# DLD, Dihydrolipoyl dehydrogenase in Macaca mulatta

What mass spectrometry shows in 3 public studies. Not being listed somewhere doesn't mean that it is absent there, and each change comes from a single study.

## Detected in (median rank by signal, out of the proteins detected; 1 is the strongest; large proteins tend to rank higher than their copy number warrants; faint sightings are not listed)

- heart — #78 of 3300 (1 study)
- kidney — #170 of 5900 (1 study)
- adrenal gland — #230 of 7100 (1 study)
- superior temporal gyrus — #250 of 6000 (1 study)
- supramarginal gyrus — #270 of 6200 (1 study)
- hypothalamus — #270 of 6100 (1 study)
- hippocampus — #270 of 5800 (1 study)
- frontal pole — #280 of 6000 (1 study)
- pancreas — #300 of 5300 (1 study)
- pituitary gland — #370 of 7200 (1 study)
- thymus — #380 of 6800 (1 study)
- liver — #360 of 4900 (1 study)
- duodenum — #400 of 5900 (1 study)
- primary visual cortex — #190 of 1200 (1 study)
- stomach — #450 of 6600 (1 study)
- skeletal muscle — #260 of 2000 (1 study)
- entorhinal cortex — #210 of 1300 (1 study)
- spleen — #490 of 6400 (1 study)
- cecum — #520 of 6500 (1 study)
- femoral artery — #400 of 3500 (1 study)
- thyroid gland — #510 of 5000 (1 study)
- carotid artery — #490 of 4500 (1 study)
- facial skin — #430 of 3400 (1 study)
- ileocecum — #550 of 5300 (1 study)
- femoral vein — #440 of 3300 (1 study)
- dorsolateral prefrontal cortex — #280 of 1100 (1 study)
- fallopian tube — #700 of 6400 (1 study)
- skin of back — #640 of 5300 (1 study)
- aortic arch — #690 of 4800 (1 study)
- uterus — #700 of 4800 (1 study)
- lung — #1000 of 6200 (1 study)
- seminal plasma — #700 of 1600 (1 study)
- ovary — #1200 of 4400 (1 study)